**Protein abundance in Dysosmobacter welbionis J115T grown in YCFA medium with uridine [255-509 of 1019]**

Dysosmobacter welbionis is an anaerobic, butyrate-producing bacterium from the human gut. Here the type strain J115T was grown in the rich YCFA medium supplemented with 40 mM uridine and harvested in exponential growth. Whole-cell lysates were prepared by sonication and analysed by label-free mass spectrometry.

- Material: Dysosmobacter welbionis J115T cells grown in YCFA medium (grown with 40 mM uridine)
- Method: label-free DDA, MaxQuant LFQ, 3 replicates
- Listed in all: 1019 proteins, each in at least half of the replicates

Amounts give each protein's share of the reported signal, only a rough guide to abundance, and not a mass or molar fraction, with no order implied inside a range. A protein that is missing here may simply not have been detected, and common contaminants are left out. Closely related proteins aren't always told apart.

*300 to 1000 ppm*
- DW_00039_Diaminopimelate decarboxylase (EC 4.1.1.20)
- DW_00130_Alanyl-tRNA synthetase (EC 6.1.1.7)
- DW_00621_Periplasmic [Fe] hydrogenase large subunit (EC 1.12.7.2)
- DW_00700_Isocitrate dehydrogenase
- DW_01210_Archaeal/vacuolar-type H+-ATPase subunit H
- DW_02115_Hypothetical protein YggS, proline synthase co-transcribed bacterial homolog PROSC
- DW_02207_DNA gyrase subunit B (EC 5.99.1.3)
- DW_02226_Periplasmic [Fe] hydrogenase (EC 1.12.7.2)
- DW_02297_Transcription accessory protein (S1 RNA-binding domain)
- DW_02304_Adenylosuccinate synthetase (EC 6.3.4.4)
- DW_02328_FIG00623394: hypothetical protein
- DW_02352_Glucose-6-phosphate isomerase (EC 5.3.1.9)
- DW_02871_3-oxoacyl-[acyl-carrier-protein synthase, KASIII (EC 2.3.1.180)
- DW_02941_Carbon starvation protein A
- DW_03038_Myo-inositol 2-dehydrogenase (EC 1.1.1.18)
- DW_03158_Pyruvate-flavodoxin oxidoreductase (EC 1.2.7.-)
- DW_03204_NADP-dependent malic enzyme (EC 1.1.1.40)
- DW_03210_Molybdopterin biosynthesis protein MoeA
- DW_03295_Diaminopimelate epimerase (EC 5.1.1.7)
- DW_03419_FIG003879: Predicted amidohydrolase / Aliphatic amidase AmiE (EC 3.5.1.4)
- DW_03808_3-hydroxyacyl-CoA dehydrogenase (EC 1.1.1.35)
- DW_03819_Butyryl-CoA dehydrogenase (EC 1.3.99.2)
- DW_03851_FIG000506: Predicted P-loop-containing kinase
- DW_03911_FIG000859: hypothetical protein YebC

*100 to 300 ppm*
- DW_00023_Tripeptide aminopeptidase (EC 3.4.11.4)
- DW_00037_Cysteine desulfurase (EC 2.8.1.7)
- DW_00047_Tryptophanyl-tRNA synthetase (EC 6.1.1.2)
- DW_00073_Methionyl-tRNA formyltransferase (EC 2.1.2.9)
- DW_00074_Methionyl-tRNA formyltransferase (EC 2.1.2.9)
- DW_00079_Guanylate kinase (EC 2.7.4.8)
- DW_00149_GTP-binding protein HflX
- DW_00155_ATP-dependent nuclease, subunit A
- DW_00171_Transaldolase
- DW_00220_1-deoxy-D-xylulose 5-phosphate reductoisomerase (EC 1.1.1.267)
- DW_00230_GTP-binding protein EngB
- DW_00233_ATP-dependent Clp protease ATP-binding subunit ClpX
- DW_00250_putative peptidase
- DW_00254_Thiaminase II (EC 3.5.99.2) involved in salvage of thiamin pyrimidine moiety
- DW_00260_Lead cadmium, zinc and mercury transporting ATPase (EC 3.6.3.3) (EC 3.6.3.5)
- DW_00274_Methionine biosynthesis and transport regulator MtaR, LysR family
- DW_00296_Type II restriction-modification system restriction subunit
- DW_00346_Nitrilase
- DW_00367_ATPase component BioM of energizing module of biotin ECF transporter
- DW_00387_Protein
- DW_00407_hypothetical
- DW_00422_hypothetical
- DW_00427_hypothetical
- DW_00506_Aminoacyl-histidine dipeptidase (Peptidase D) (EC 3.4.13.3)
- DW_00524_hypothetical
- DW_00565_UDP-N-acetylglucosamine 1-carboxyvinyltransferase (EC 2.5.1.7)
- DW_00617_Transcription elongation factor GreA
- DW_00651_Nucleoside 5-triphosphatase RdgB (dHAPTP, dITP, XTP-specific) (EC 3.6.1.15)
- DW_00653_Ribonuclease
- DW_00655_Signal
- DW_00664_Glutamate 5-kinase (EC 2.7.2.11)
- DW_00785_3-isopropylmalate dehydratase large subunit (EC 4.2.1.33)
- DW_01164_ATP-dependent Clp protease, ATP-binding subunit ClpC / Negative regulator of genetic competence clcC/mecB
- DW_01197_Cell division protein FtsZ (EC 3.4.24.-)
- DW_01204_UDP-N-acetylmuramoylalanyl-D-gl ligase (EC 6.3.2.13)
- DW_01215_Dihydroxyacetone kinase family protein
- DW_01219_HDIG domain protein
- DW_01222_Iron-sulfur cluster assembly ATPase protein SufC
- DW_01223_Iron-sulfur cluster assembly protein SufB
- DW_01234_Glycerol kinase (EC 2.7.1.30)
- DW_01241_Cysteinyl-tRNA synthetase (EC 6.1.1.16)
- DW_01249_RecA
- DW_01253_Phosphate regulon transcriptional regulatory protein PhoB (SphR)
- DW_01271_Methionine aminopeptidase (EC 3.4.11.18)
- DW_01286_LSU ribosomal protein L29p (L35e)
- DW_01297_FIG002344: Hydrolase (HAD superfamily)
- DW_01299_LSU m5C1962 methyltransferase RlmI
- DW_01315_Glycogen phosphorylase (EC 2.4.1.1)
- DW_01316_Glycogen synthase, ADP-glucose transglucosylase (EC 2.4.1.21)
- DW_01372_FIG00262664: hypothetical protein
- DW_01380_CTP synthase (EC 6.3.4.2)
- DW_01472_protein of unknown function DUF1121
- DW_01524_Electron transport complex protein RnfC
- DW_01542_Hypoxanthine-guanine phosphoribosyltransferase (EC 2.4.2.8)
- DW_01554_Putative stomatin/prohibitin-family membrane protease subunit YbbK
- DW_01564_Heat shock protein 60 family co-chaperone GroES
- DW_01800_Inner membrane protein
- DW_01836_Nitrogenase (molybdenum-iron)-specific transcriptional regulator NifA
- DW_01865_haloacid dehalogenase, IA family protein
- DW_01868_Gluconate kinase, PFKB family
- DW_01921_Xanthine phosphoribosyltransferase (EC 2.4.2.22)
- DW_01945_Aminopeptidase S (Leu, Val, Phe, Tyr preference) (EC 3.4.11.24)
- DW_01980_Glutamate synthase
- DW_02005_Related to F420H2-dehydrogenase, beta subunit
- DW_02006_dCMP deaminase (EC 3.5.4.12)
- DW_02028_hypothetical
- DW_02044_Pyruvate-flavodoxin oxidoreductase (EC 1.2.7.-)
- DW_02080_Multimeric flavodoxin WrbA family protein
- DW_02161_no significant homology
- DW_02165_Septum formation protein Maf
- DW_02170_Chromosome (plasmid) partitioning protein ParA
- DW_02171_Chromosome (plasmid) partitioning protein ParB
- DW_02179_Histidyl-tRNA synthetase (EC 6.1.1.21)
- DW_02213_NAD synthetase (EC 6.3.1.5) / Glutamine amidotransferase chain of NAD synthetase
- DW_02230_SSU ribosomal protein S6p
- DW_02264_amino acid ABC transporter, ATP-binding protein
- DW_02265_Catalyzes the cleavage of p-aminobenzoyl-glutamate to p-aminobenzoate and glutamate, subunit B
- DW_02279_Ribose operon repressor
- DW_02309_Glutamine synthetase type III, GlnN (EC 6.3.1.2)
- DW_02313_4-hydroxybutyrate coenzyme A transferase
- DW_02316_Prephenate and/or arogenate dehydrogenase (unknown specificity) (EC 1.3.1.12)(EC 1.3.1.43) # TyrAx, NAD-specific
- DW_02317_3-dehydroquinate synthase (EC 4.2.3.4)
- DW_02318_5-Enolpyruvylshikimate-3-phosph synthase (EC 2.5.1.19)
- DW_02321_3-dehydroquinate dehydratase II (EC 4.2.1.10)
- DW_02353_hypothetical
- DW_02365_Purine nucleoside phosphorylase (EC 2.4.2.1)
- DW_02460_possible Bacterial Ig-like domain (group 1)
- DW_02464_Tellurium resistance protein TerA
- DW_02467_2-hydroxy-3-oxopropionate reductase (EC 1.1.1.60)
- DW_02489_2 phosphoglycerate mutase (EC 5.4.2.1)
- DW_02568_D-3-phosphoglycerate dehydrogenase (EC 1.1.1.95)
- DW_02571_GTP-binding protein TypA/BipA
- DW_02588_Ornithine carbamoyltransferase (EC 2.1.3.3)
- DW_02597_DegV family protein
- DW_02621_ABC transporter ATP-binding protein
- DW_02637_Rod shape-determining protein MreB
- DW_02638_hypothetical
- DW_02711_Phosphate regulon transcriptional regulatory protein PhoB (SphR)
- DW_02729_GTP-binding protein Era
- DW_02734_Recombination inhibitory protein MutS2
- DW_02736_Uridine phosphorylase (EC 2.4.2.3)
- DW_02743_Homoserine O-succinyltransferase (EC 2.3.1.46)
- DW_02767_Pyruvate kinase (EC 2.7.1.40)
- DW_02775_Asparaginyl-tRNA synthetase (EC 6.1.1.22)
- DW_02808_Nicotinamidase
- DW_02814_Aromatic-amino-acid aminotransferase (EC 2.6.1.57)
- DW_02857_TRAP-type C4-dicarboxylate transport system, periplasmic component
- DW_02867_3-oxoacyl-[acyl-carrier-protein synthase, KASII (EC 2.3.1.179)
- DW_02870_Enoyl-[acyl-carrier-protein] reductase
- DW_02873_Acetyl-coenzyme A carboxyl transferase beta chain (EC 6.4.1.2)
- DW_02892_Ferredoxin
- DW_02897_Arginyl-tRNA synthetase (EC 6.1.1.19)
- DW_02968_Mlr4105
- DW_02974_COG0503: Adenine/guanine phosphoribosyltransferases and related PRPP-binding proteins
- DW_03034_Glutamate--UDP-2-acetamido-2-de acid aminotransferase (PLP cofactor)
- DW_03048_Inosose dehydratase (EC 4.2.1.44)
- DW_03049_5-deoxy-glucuronate isomerase (EC 5.3.1.-)
- DW_03075_Phosphoribosylformylglycinamidi synthase, synthetase subunit (EC 6.3.5.3) / Phosphoribosylformylglycinamidine synthase, glutamine amidotransferase subunit (EC 6.3.5.3)
- DW_03076_Phosphoribosylamine--glycine ligase (EC 6.3.4.13)
- DW_03085_D-3-phosphoglycerate dehydrogenase (EC 1.1.1.95)
- DW_03098_DNA polymerase I (EC 2.7.7.7)
- DW_03116_Hypothetical cytosolic protein
- DW_03167_Xanthine dehydrogenase, molybdenum binding subunit (EC 1.17.1.4)
- DW_03168_Xanthine dehydrogenase, molybdenum binding subunit (EC 1.17.1.4)
- DW_03171_Xanthine dehydrogenase, molybdenum binding subunit (EC 1.17.1.4)
- DW_03173_Xanthine dehydrogenase, FAD binding subunit (EC 1.17.1.4)
- DW_03178_Cytidylate kinase (EC 2.7.4.25)
- DW_03180_oxidoreductase aldo/keto reductase family
- DW_03211_Molybdopterin biosynthesis protein MoeA
- DW_03269_predicted transcriptional regulator
- DW_03291_Guanine deaminase (EC 3.5.4.3)
- DW_03336_Threonine dehydratase (EC 4.3.1.19)
- DW_03337_N-carbamoyl-L-amino acid hydrolase (EC 3.5.1.87)
- DW_03372_COG1496: Uncharacterized conserved protein
- DW_03381_hypothetical
- DW_03396_Regulator of polyketide synthase expression
- DW_03397_Sugar diacid utilization regulator SdaR
- DW_03405_DNA topoisomerase I (EC 5.99.1.2)
- DW_03412_Phosphate:acyl-ACP acyltransferase PlsX
- DW_03454_hypothetical
- DW_03466_Aluminum resistance protein
- DW_03471_hypothetical
- DW_03476_Phenylalanyl-tRNA synthetase alpha chain (EC 6.1.1.20)
- DW_03503_LSU ribosomal protein L35p
- DW_03516_SSU ribosomal protein S16p
- DW_03517_Signal recognition particle, subunit Ffh SRP54 (TC 3.A.5.1.1)
- DW_03523_FIG001621: Zinc protease
- DW_03526_Methylenetetrahydrofolate dehydrogenase (NADP+) (EC 1.5.1.5) / Methenyltetrahydrofolate cyclohydrolase (EC 3.5.4.9)
- DW_03529_Putative deoxyribose-specific ABC transporter, ATP-binding protein
- DW_03530_Nucleoside ABC transporter, periplasmic nucleoside-binding protein
- DW_03531_Carbamate kinase (EC 2.7.2.2)
- DW_03555_LSU ribosomal protein L33p @ LSU ribosomal protein L33p, zinc-dependent
- DW_03560_LSU ribosomal protein L10p (P0)
- DW_03571_Multiple sugar ABC transporter, ATP-binding protein
- DW_03591_Branched-chain amino acid transport ATP-binding protein LivF (TC 3.A.1.4.1)
- DW_03701_Aspartokinase
- DW_03705_Exoenzymes regulatory protein AepA in lipid-linked oligosaccharide synthesis cluster
- DW_03726_ClpB
- DW_03728_Ferredoxin
- DW_03745_unknown
- DW_03798_TRAP-type C4-dicarboxylate transport system, periplasmic component
- DW_03807_D-beta-hydroxybutyrate dehydrogenase (EC 1.1.1.30)
- DW_03818_Alkyldihydroxyacetonephosphate synthase (EC 2.5.1.26)
- DW_03837_V-type ATP synthase subunit C (EC 3.6.3.14)
- DW_03842_Alkyldihydroxyacetonephosphate synthase (EC 2.5.1.26)
- DW_03852_Hypothetical ATP-binding protein UPF0042, contains P-loop
- DW_03855_hypothetical
- DW_03885_Arginine pathway regulatory protein ArgR, repressor of arg regulon
- DW_03886_tRNA-guanine transglycosylase (EC 2.4.2.29)
- DW_03905_Zinc finger domain
- DW_03918_UDP-N-acetylmuramoylalanine--D- ligase (EC 6.3.2.9)
- DW_03932_DNA repair protein RecN

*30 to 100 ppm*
- DW_00006_Low-specificity L-threonine aldolase (EC 4.1.2.48)
- DW_00021_ATPase AAA family
- DW_00099_NAD(FAD)-utilizing dehydrogenases
- DW_00102_Ribosomal large subunit pseudouridine synthase B (EC 4.2.1.70)
- DW_00142_hypothetical
- DW_00152_LSU ribosomal protein L31p @ LSU ribosomal protein L31p, zinc-dependent
- DW_00255_Fructokinase
- DW_00288_hypothetical
- DW_00297_unknown
- DW_00343_FIG007079: UPF0348 protein family
- DW_00583_Aspartate carbamoyltransferase (EC 2.1.3.2)
- DW_00745_ABC transporter
- DW_01172_rRNA small subunit methyltransferase I
- DW_01325_Putative metal chaperone, involved in Zn homeostasis, GTPase of COG0523 family
- DW_01381_Aminopeptidase YpdF (MP-, MA-, MS-, AP-, NP- specific)
- DW_01495_Thymidine kinase (EC 2.7.1.21)
- DW_01518_Electron transport complex protein RnfB
- DW_01638_DNA integration/recombination/invertion protein
- DW_01669_Gluconate dehydratase (EC 4.2.1.39)
- DW_01760_hypothetical
- DW_01860_2-haloalkanoic acid dehalogenase (EC 3.8.1.2)
- DW_01987_hypothetical
- DW_02031_Ribose ABC transport system, periplasmic ribose-binding protein RbsB (TC 3.A.1.2.1)
- DW_02047_Transcriptional regulator, IclR family
- DW_02051_hypothetical
- DW_02082_tRNA S(4)U 4-thiouridine synthase (former ThiI)
- DW_02083_Molybdopterin binding motif, CinA N-terminal domain / C-terminal domain of CinA type S
- DW_02114_FIG001960: FtsZ-interacting protein related to cell division
- DW_02118_tRNA dimethylallyltransferase (EC 2.5.1.75)
- DW_02141_DegV family protein
- DW_02185_Alanyl-tRNA synthetase family protein
- DW_02268_pyridoxal phosphate-dependent deaminase, putative
- DW_02337_Chaperone protein HtpG
- DW_02374_hypothetical
- DW_02481_Peptide chain release factor 3
- DW_02723_Cys-tRNA(Pro) deacylase YbaK
- DW_02850_Lipoate-protein ligase A
- DW_02874_Biotin carboxylase of acetyl-CoA carboxylase (EC 6.3.4.14)
- DW_02944_sensor histidine kinase
- DW_02973_putative ATP/GTP-binding protein protein
- DW_03028_UDP-4-amino-4-deoxy-L-arabinose aminotransferase (EC 2.6.1.-)
- DW_03035_Acyl-[acyl-carrier-protein]--UD O-acyltransferase (EC 2.3.1.129)
- DW_03146_N-acetyl-L deacetylase (EC 3.5.1.47)
- DW_03203_hypothetical
- DW_03250_Type I restriction-modification system, DNA-methyltransferase subunit M (EC 2.1.1.72)
- DW_03338_Ribose ABC transport system, ATP-binding protein RbsA (TC 3.A.1.2.1)
- DW_03433_Uridine kinase (EC 2.7.1.48)
- DW_03453_2-dehydropantoate 2-reductase (EC 1.1.1.169)
- DW_03462_Methionine ABC transporter ATP-binding protein
- DW_03557_Transcription antitermination protein NusG
- DW_03599_Foldase protein PrsA precursor (EC 5.2.1.8)
- DW_03602_Multimodular transpeptidase-transglycosylase (EC 2.4.1.129) (EC 3.4.-.-)
- DW_03620_TsaB protein, required for threonylcarbamoyladenosine (t(6)A) formation in tRNA
- DW_03624_hypothetical
- DW_03690_UDP-N-acetylmuramoylalanyl-D-gl ligase (EC 6.3.2.10)
- DW_03693_Flavodoxin
- DW_03767_Fibronectin/fibrinogen-binding
- DW_03783_5-deoxy-glucuronate isomerase (EC 5.3.1.-)
- DW_03791_Ribulose-5-phosphate 4-epimerase and related epimerases and aldolases